Mus musculus Pheta1 (Sesquipedalian-1)

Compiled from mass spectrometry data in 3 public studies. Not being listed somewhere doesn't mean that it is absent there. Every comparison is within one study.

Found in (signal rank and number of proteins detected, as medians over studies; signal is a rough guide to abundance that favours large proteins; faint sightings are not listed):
  primary neurons; rank 3700 of 9200 (1 study)
  somites; rank 5000 of 7500 (1 study)

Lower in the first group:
  EpCAM+ colonic epithelial cells sorted from distal colon of C57BL/6 mice; wild-type C. rodentium-attached cells (6 dpi) vs uninfected: 1.5-fold (n=3)
  EpCAM+ colonic epithelial cells sorted from distal colon of C57BL/6 mice; CRM12 C. rodentium-attached cells (6 dpi) vs uninfected: 1.5-fold (n=3)

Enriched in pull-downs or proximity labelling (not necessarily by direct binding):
  biotinylated proteins captured from hippocampal CA1 pyramidal neurons of mice; PSD95 intrabody-TurboID vs control TurboID, AppNL-G-F mice, 6 months: quantified only in APP 6m PSD95 (n=4)
  biotinylated proteins captured from hippocampal CA1 of mice; PSD95-TurboID in stratum oriens vs control TurboID: quantified only in Stratum oriens (n=4)
  biotinylated proteins captured from hippocampal CA1 of mice; PSD95-TurboID in stratum radiatum vs control TurboID: quantified only in Stratum radiatum (n=4)